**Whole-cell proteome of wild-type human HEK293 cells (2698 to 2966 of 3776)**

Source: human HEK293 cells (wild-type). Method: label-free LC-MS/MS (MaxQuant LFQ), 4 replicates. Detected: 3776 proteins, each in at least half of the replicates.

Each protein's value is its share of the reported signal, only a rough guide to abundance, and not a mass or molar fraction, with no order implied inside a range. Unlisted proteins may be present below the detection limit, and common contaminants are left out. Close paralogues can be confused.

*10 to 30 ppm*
- Alpha-aminoadipic semialdehyde synthase, mitochondrial (AASS) [Q9UDR5]
- Palmitoyl-protein thioesterase ABHD10, mitochondrial (ABHD10) [Q9NUJ1]
- Abl interactor 2 (ABI2) [Q9NYB9]
- BRISC complex subunit Abraxas 2 (ABRAXAS2) [Q15018]
- Acyl-coenzyme A thioesterase 13 (ACOT13) [Q9NPJ3]
- Actin-related protein 8 (ACTR8) [Q9H981]
- Protein argonaute-2 (AGO2) [Q9UKV8]
- GTP:AMP phosphotransferase AK3, mitochondrial (AK3) [Q9UIJ7]
- Proline-rich AKT1 substrate 1 (AKT1S1) [Q96B36]
- Chitobiosyldiphosphodolichol beta-mannosyltransferase (ALG1) [Q9BT22]
- AP-2 complex subunit sigma (AP2S1) [P53680]
- ADP-ribosylation factor GTPase-activating protein 3 (ARFGAP3) [Q9NP61]
- Brefeldin A-inhibited guanine nucleotide-exchange protein 1 (ARFGEF1) [Q9Y6D6]
- Damage-control phosphatase ARMT1 (ARMT1) [Q9H993]
- Histone chaperone ASF1B (ASF1B) [Q9NVP2]
- ATPase family AAA domain-containing protein 2 (ATAD2) [Q6PL18]
- ATP synthase peripheral stalk subunit F6, mitochondrial (ATP5PF) [P18859]
- Galactosylgalactosylxylosylprotein 3-beta-glucuronosyltransferase 3 (B3GAT3) [O94766]
- Beta-1,4-glucuronyltransferase 1 (B4GAT1) [O43505]
- BRISC and BRCA1-A complex member 2 (BABAM2) [Q9NXR7]
- Branched-chain-amino-acid aminotransferase, cytosolic (BCAT1) [P54687]
- 2-oxoisovalerate dehydrogenase subunit alpha, mitochondrial (BCKDHA) [P12694]
- B-cell lymphoma/leukemia 10 (BCL10) [O95999]
- Vesicle transport protein SEC20 (BNIP1) [Q12981]
- BRCA1-associated protein (BRAP) [Q7Z569]
- Integrator complex assembly factor BRAT1 (BRAT1) [Q6PJG6]
- Lys-63-specific deubiquitinase BRCC36 (BRCC3) [P46736]
- Ester hydrolase C11orf54 (C11orf54) [Q9H0W9]
- Leydig cell tumor 10 kDa protein homolog (C19orf53) [Q9UNZ5]
- Core-binding factor subunit beta (CBFB) [Q13951]
- Chromobox protein homolog 8 (CBX8) [Q9HC52]
- Coiled-coil domain-containing protein 137 (CCDC137) [Q6PK04]
- Coiled-coil domain-containing protein 22 (CCDC22) [O60826]
- Coiled-coil domain-containing protein 43 (CCDC43) [Q96MW1]
- Coiled-coil domain-containing protein 50 (CCDC50) [Q8IVM0]
- Coiled-coil domain-containing protein 97 (CCDC97) [Q96F63]
- Cyclin-H (CCNH) [P51946]
- Cyclin-T1 (CCNT1) [O60563]
- CD9 antigen (CD9) [P21926]
- Serine/threonine-protein kinase MRCK beta (CDC42BPB) [Q9Y5S2]
- CDP-diacylglycerol--inositol 3-phosphatidyltransferase (CDIPT) [O14735]
- Cyclin-dependent kinase 12 (CDK12) [Q9NYV4]
- Cyclin-dependent kinase 6 (CDK6) [Q00534]
- Threonylcarbamoyladenosine tRNA methylthiotransferase (CDKAL1) [Q5VV42]
- Centromere protein F (CENPF) [P49454]
- Cilia- and flagella-associated protein 298 (CFAP298) [P57076]
- Chromatin assembly factor 1 subunit A (CHAF1A) [Q13111]
- Charged multivesicular body protein 2b (CHMP2B) [Q9UQN3]
- CDGSH iron-sulfur domain-containing protein 1 (CISD1) [Q9NZ45]
- CLIP-associating protein 1 (CLASP1) [Q7Z460]
- Chloride channel CLIC-like protein 1 (CLCC1) [Q96S66]
- CAP-Gly domain-containing linker protein 1 (CLIP1) [P30622]
- CCR4-NOT transcription complex subunit 8 (CNOT8) [Q9UFF9]
- Cellular retinoic acid-binding protein 2 (CRABP2) [P29373]
- Quinone oxidoreductase-like protein 1 (CRYZL1) [O95825]
- Casein kinase I isoform epsilon (CSNK1E) [P49674]
- Cathepsin B (CTSB) [P07858]
- Copper homeostasis protein cutC homolog (CUTC) [Q9NTM9]
- Homeobox protein cut-like 1 (CUX1) [P39880]
- Lipoamide acyltransferase component of branched-chain alpha-keto acid dehydrogenase complex, mitochondrial (DBT) [P11182]
- Dynactin subunit 5 (DCTN5) [Q9BTE1]
- Probable ATP-dependent RNA helicase DDX49 (DDX49) [Q9Y6V7]
- Sphingolipid delta(4)-desaturase DES1 (DEGS1) [O15121]
- Derlin-1 (DERL1) [Q9BUN8]
- Probable ATP-dependent RNA helicase DHX37 (DHX37) [Q8IY37]
- Probable ATP-dependent RNA helicase DHX40 (DHX40) [Q8IX18]
- Endoribonuclease Dicer (DICER1) [Q9UPY3]
- DnaJ homolog subfamily C member 2 (DNAJC2) [Q99543]
- Dual specificity protein phosphatase 12 (DUSP12) [Q9UNI6]
- Evolutionarily conserved signaling intermediate in Toll pathway, mitochondrial (ECSIT) [Q9BQ95]
- Selenocysteine-specific elongation factor (EEFSEC) [P57772]
- Eukaryotic translation initiation factor 4E type 2 (EIF4E2) [O60573]
- ELMO domain-containing protein 2 (ELMOD2) [Q8IZ81]
- Elongator complex protein 2 (ELP2) [Q6IA86]
- Endoplasmic reticulum aminopeptidase 1 (ERAP1) [Q9NZ08]
- Endoplasmic reticulum-Golgi intermediate compartment protein 3 (ERGIC3) [Q9Y282]
- Electron transfer flavoprotein-ubiquinone oxidoreductase, mitochondrial (ETFDH) [Q16134]
- Exonuclease 3'-5' domain-containing protein 2 (EXD2) [Q9NVH0]
- Exocyst complex component 3 (EXOC3) [O60645]
- Exocyst complex component 6 (EXOC6) [Q8TAG9]
- Fumarylacetoacetase (FAH) [P16930]
- Fas apoptotic inhibitory molecule 1 (FAIM) [Q9NVQ4]
- Protein FAM114A2 (FAM114A2) [Q9NRY5]
- Protein FAM98A (FAM98A) [Q8NCA5]
- F-box only protein 22 (FBXO22) [Q8NEZ5]
- Adrenodoxin, mitochondrial (FDX1) [P10109]
- Four and a half LIM domains protein 2 (FHL2) [Q14192]
- FK506-binding protein 15 (FKBP15) [Q5T1M5]
- Fragile X messenger ribonucleoprotein 1 (FMR1) [Q06787]
- GA-binding protein alpha chain (GABPA) [Q06546]
- Cyclin-G-associated kinase (GAK) [O14976]
- Intron Large complex component GCFC2 (GCFC2) [P16383]
- GDP-mannose 4,6 dehydratase (GMDS) [O60547]
- Guanine nucleotide-binding protein subunit alpha-11 (GNA11) [P29992]
- Guanine nucleotide-binding protein subunit alpha-13 (GNA13) [Q14344]
- Guanine nucleotide-binding protein G(q) subunit alpha (GNAQ) [P50148]
- Guanine nucleotide-binding protein G(I)/G(S)/G(O) subunit gamma-12 (GNG12) [Q9UBI6]
- Guanine nucleotide-binding protein-like 3-like protein (GNL3L) [Q9NVN8]
- Golgin subfamily A member 3 (GOLGA3) [Q08378]
- Golgi SNAP receptor complex member 1 (GOSR1) [O95249]
- G patch domain-containing protein 4 (GPATCH4) [Q5T3I0]
- Progranulin (GRN) [P28799]
- Histone H2B type 1-K (H2BC12) [O60814]
- Histidine--tRNA ligase, mitochondrial (HARS2) [P49590]
- High mobility group nucleosome-binding domain-containing protein 4 (HMGN4) [O00479]
- Heme oxygenase 1 (HMOX1) [P09601]
- Protein Hook homolog 1 (HOOK1) [Q9UJC3]
- Estradiol 17-beta-dehydrogenase 11 (HSD17B11) [Q8NBQ5]
- Huntingtin-interacting protein K (HYPK) [Q9NX55]
- Intraflagellar transport protein 27 homolog (IFT27) [Q9BW83]
- Integrator complex subunit 1 (INTS1) [Q8N201]
- Integrator complex subunit 2 (INTS2) [Q9H0H0]
- Interleukin-1 receptor-associated kinase 1 (IRAK1) [P51617]
- Uncharacterized protein KIAA1143 (KIAA1143) [Q96AT1]
- Kinesin-like protein KIF3A (KIF3A) [Q9Y496]
- Endoribonuclease LACTB2 (LACTB2) [Q53H82]
- Ragulator complex protein LAMTOR2 (LAMTOR2) [Q9Y2Q5]
- La-related protein 4B (LARP4B) [Q92615]
- LIM and senescent cell antigen-like-containing domain protein 1 (LIMS1) [P48059]
- Lipase maturation factor 2 (LMF2) [Q9BU23]
- Lysophosphatidylcholine acyltransferase 2 (LPCAT2) [Q7L5N7]
- Protein LRATD2 (LRATD2) [Q96KN1]
- Leucine-rich repeat-containing protein 1 (LRRC1) [Q9BTT6]
- Complex III assembly factor LYRM7 (LYRM7) [Q5U5X0]
- Leucine zipper transcription factor-like protein 1 (LZTFL1) [Q9NQ48]
- Dual specificity mitogen-activated protein kinase kinase 1 (MAP2K1) [Q02750]
- MAP7 domain-containing protein 1 (MAP7D1) [Q3KQU3]
- Mitogen-activated protein kinase 3 (MAPK3) [P27361]
- E3 ubiquitin-protein ligase MARCHF5 (MARCHF5) [Q9NX47]
- Cell surface glycoprotein MUC18 (MCAM) [P43121]
- Mapk-regulated corepressor-interacting protein 1 (MCRIP1) [C9JLW8]
- Methyl-CpG-binding protein 2 (MECP2) [P51608]
- Mediator of RNA polymerase II transcription subunit 14 (MED14) [O60244]
- Mediator of RNA polymerase II transcription subunit 20 (MED20) [Q9H944]
- Mediator of RNA polymerase II transcription subunit 23 (MED23) [Q9ULK4]
- MICOS complex subunit MIC13 (MICOS13) [Q5XKP0]
- Mitochondrial intermediate peptidase (MIPEP) [Q99797]
- Mannose-P-dolichol utilization defect 1 protein (MPDU1) [O75352]
- M-phase phosphoprotein 6 (MPHOSPH6) [Q99547]
- rRNA methyltransferase 3, mitochondrial (MRM3) [Q9HC36]
- Large ribosomal subunit protein mL49 (MRPL49) [Q13405]
- Small ribosomal subunit protein uS14m (MRPS14) [O60783]
- Large ribosomal subunit protein mL66 (MRPS18A) [Q9NVS2]
- Small ribosomal subunit protein mS40 (MRPS18B) [Q9Y676]
- Small ribosomal subunit protein mS26 (MRPS26) [Q9BYN8]
- Mitochondrial carrier homolog 1 (MTCH1) [Q9NZJ7]
- Diphosphomevalonate decarboxylase (MVD) [P53602]
- Unconventional myosin-Va (MYO5A) [Q9Y4I1]
- Nucleus accumbens-associated protein 1 (NACC1) [Q96RE7]
- Nuclear cap-binding protein subunit 2 (NCBP2) [P52298]
- NADH dehydrogenase [ubiquinone] 1 beta subcomplex subunit 3 (NDUFB3) [O43676]
- NF-kappa-B-activating protein (NKAP) [Q8N5F7]
- Notchless protein homolog 1 (NLE1) [Q9NVX2]
- Nucleoside diphosphate kinase, mitochondrial (NME4) [O00746]
- Nucleolar protein 9 (NOP9) [Q86U38]
- Neuroplastin (NPTN) [Q9Y639]
- 28S rRNA (cytosine-C(5))-methyltransferase (NSUN5/NSUN5P2) [Q96P11]
- Cytosolic purine 5'-nucleotidase (NT5C2) [P49902]
- ADP-ribose pyrophosphatase, mitochondrial (NUDT9) [Q9BW91]
- Kinetochore protein Nuf2 (NUF2) [Q9BZD4]
- Origin recognition complex subunit 3 (ORC3) [Q9UBD5]
- Deubiquitinase OTUD6B (OTUD6B) [Q8N6M0]
- Serine/threonine-protein kinase OSR1 (OXSR1) [O95747]
- Prolyl 4-hydroxylase subunit alpha-2 (P4HA2) [O15460]
- Polyadenylate-binding protein-interacting protein 2 (PAIP2) [Q9BPZ3]
- Alpha-parvin (PARVA) [Q9NVD7]
- Choline-phosphate cytidylyltransferase A (PCYT1A) [P49585]
- PDZ and LIM domain protein 3 (PDLIM3) [Q53GG5]
- Peflin (PEF1) [Q9UBV8]
- Peroxisomal biogenesis factor 19 (PEX19) [P40855]
- PHD finger protein 10 (PHF10) [Q8WUB8]
- PHD finger protein 3 (PHF3) [Q92576]
- Phosphatidylinositol 5-phosphate 4-kinase type-2 gamma (PIP4K2C) [Q8TBX8]
- Phosphomannomutase 2 (PMM2) [O15305]
- Bifunctional polynucleotide phosphatase/kinase (PNKP) [Q96T60]
- DNA-directed RNA polymerase I subunit RPA43 (POLR1F) [Q3B726]
- DNA-directed RNA polymerases I, II, and III subunit RPABC4 (POLR2K) [P53803]
- Periphilin-1 (PPHLN1) [Q8NEY8]
- Peptidyl-prolyl cis-trans isomerase E (PPIE) [Q9UNP9]
- Serine/threonine-protein phosphatase 2A 56 kDa regulatory subunit gamma isoform (PPP2R5C) [Q13362]
- Protein phosphatase 3 catalytic subunit alpha (PPP3CA) [Q08209]
- Serine/threonine-protein phosphatase 4 regulatory subunit 3A (PPP4R3A) [Q6IN85]
- Guanine nucleotide-exchange factor SEC12 (PREB) [Q9HCU5]
- 5'-AMP-activated protein kinase subunit gamma-1 (PRKAG1) [P54619]
- Protein kinase C alpha type (PRKCA) [P17252]
- Proteasome activator complex subunit 4 (PSME4) [Q14997]
- Prostaglandin F2 receptor negative regulator (PTGFRN) [Q9P2B2]
- Putative peptidyl-tRNA hydrolase PTRHD1 (PTRHD1) [Q6GMV3]
- Glutamyl-tRNA(Gln) amidotransferase subunit A, mitochondrial (QRSL1) [Q9H0R6]
- Rab11 family-interacting protein 1 (RAB11FIP1) [Q6WKZ4]
- Geranylgeranyl transferase type-2 subunit beta (RABGGTB) [P53611]
- Rab-like protein 3 (RABL3) [Q5HYI8]
- Rac GTPase-activating protein 1 (RACGAP1) [Q9H0H5]
- E3 ubiquitin-protein ligase RAD18 (RAD18) [Q9NS91]
- Ran-binding protein 9 (RANBP9) [Q96S59]
- RNA-binding motif, single-stranded-interacting protein 1 (RBMS1) [P29558]
- REST corepressor 1 (RCOR1) [Q9UKL0]
- Retinol dehydrogenase 13 (RDH13) [Q8NBN7]
- Retinol dehydrogenase 14 (RDH14) [Q9HBH5]
- GTP-binding protein Rheb (RHEB) [Q15382]
- 2-iminobutanoate/2-iminopropanoate deaminase (RIDA) [P52758]
- Serine/threonine-protein kinase RIO1 (RIOK1) [Q9BRS2]
- Ribonuclease H2 subunit B (RNASEH2B) [Q5TBB1]
- E3 ubiquitin-protein ligase RNF138 (RNF138) [Q8WVD3]
- mRNA-capping enzyme (RNGTT) [O60942]
- Rho-associated protein kinase 1 (ROCK1) [Q13464]
- SCY1-like protein 2 (SCYL2) [Q6P3W7]
- Stromal cell-derived factor 2 (SDF2) [Q99470]
- Sentrin-specific protease 3 (SENP3) [Q9H4L4]
- Sideroflexin-4 (SFXN4) [Q6P4A7]
- Leucine-rich repeat protein SHOC-2 (SHOC2) [Q9UQ13]
- Sigma non-opioid intracellular receptor 1 (SIGMAR1) [Q99720]
- Solute carrier family 12 member 2 (SLC12A2) [P55011]
- Mitochondrial glutamate carrier 1 (SLC25A22) [Q9H936]
- Adenosine 3'-phospho 5'-phosphosulfate transporter 1 (SLC35B2) [Q8TB61]
- Zinc transporter SLC39A7 (SLC39A7) [Q92504]
- Structural maintenance of chromosomes protein 6 (SMC6) [Q96SB8]
- Nonsense-mediated mRNA decay factor SMG9 (SMG9) [Q9H0W8]
- Histone-lysine N-methyltransferase SMYD3 (SMYD3) [Q9H7B4]
- Alpha-synuclein (SNCA) [P37840]
- Sorting nexin-17 (SNX17) [Q15036]
- Transcription factor Sp1 (SP1) [P08047]
- Cytospin-A (SPECC1L) [Q69YQ0]
- Sepiapterin reductase (SPR) [P35270]
- Spectrin beta chain, non-erythrocytic 2 (SPTBN2) [O15020]
- Proto-oncogene tyrosine-protein kinase Src (SRC) [P12931]
- Splicing regulatory glutamine/lysine-rich protein 1 (SREK1) [Q8WXA9]
- Signal transducing adapter molecule 1 (STAM/STAM2) [Q92783]
- Striatin-3 (STRN3) [Q13033]
- Syntaxin-4 (STX4) [Q12846]
- Inactive C-alpha-formylglycine-generating enzyme 2 (SUMF2) [Q8NBJ7]
- Polycomb protein SUZ12 (SUZ12) [Q15022]
- Switch-associated protein 70 (SWAP70) [Q9UH65]
- Synaptogyrin-2 (SYNGR2) [O43760]
- TBC1 domain family member 10B (TBC1D10B) [Q4KMP7]
- TBC1 domain family member 13 (TBC1D13) [Q9NVG8]
- TBC1 domain family member 4 (TBC1D4) [O60343]
- F-box-like/WD repeat-containing protein TBL1XR1 (TBL1XR1) [Q9BZK7]
- Thymocyte nuclear protein 1 (THYN1) [Q9P016]
- Protein timeless homolog (TIMELESS) [Q9UNS1]
- Serine/threonine-protein kinase tousled-like 2 (TLK2) [Q86UE8]
- Transmembrane emp24 domain-containing protein 5 (TMED5) [Q9Y3A6]
- Transmembrane protein 11, mitochondrial (TMEM11) [P17152]
- TATA element modulatory factor (TMF1) [P82094]
- Toll-interacting protein (TOLLIP) [Q9H0E2]
- TOX high mobility group box family member 4 (TOX4) [O94842]
- EKC/KEOPS complex subunit TP53RK (TP53RK) [Q96S44]
- EKC/KEOPS complex subunit TPRKB (TPRKB) [Q9Y3C4]
- Trafficking protein particle complex subunit 3 (TRAPPC3) [O43617]
- tRNA (adenine(58)-N(1))-methyltransferase non-catalytic subunit TRM6 (TRMT6) [Q9UJA5]
- Pseudouridylate synthase TRUB1 (TRUB1) [Q8WWH5]
- Tumor susceptibility gene 101 protein (TSG101) [Q99816]
- Translocator protein (TSPO) [P30536]
- Dual specificity protein kinase TTK (TTK) [P33981]
- Ubiquitin-conjugating enzyme E2 T (UBE2T) [Q9NPD8]
- Ubiquilin-4 (UBQLN4) [Q9NRR5]
- Uridine phosphorylase 1 (UPP1) [Q16831]
- Cytochrome b-c1 complex subunit 9 (UQCR10) [Q9UDW1]
- Ubiquitin carboxyl-terminal hydrolase 22 (USP22) [Q9UPT9]
- Ubiquitin carboxyl-terminal hydrolase 38 (USP38) [Q8NB14]
- Ubiquitin carboxyl-terminal hydrolase 48 (USP48) [Q86UV5]
- Vacuolar protein sorting-associated protein 72 homolog (VPS72) [Q15906]
- Actin nucleation-promoting factor WASL (WASL) [O00401]
- Wolframin (WFS1) [O76024]
- YTH domain-containing family protein 1 (YTHDF1) [Q9BYJ9]
- Zinc finger CCCH domain-containing protein 13 (ZC3H13) [Q5T200]
- Zinc finger protein 428 (ZNF428) [Q96B54]
- Zinc finger protein 512B (ZNF512B) [Q96KM6]
- Zinc finger protein ZPR1 (ZPR1) [O75312]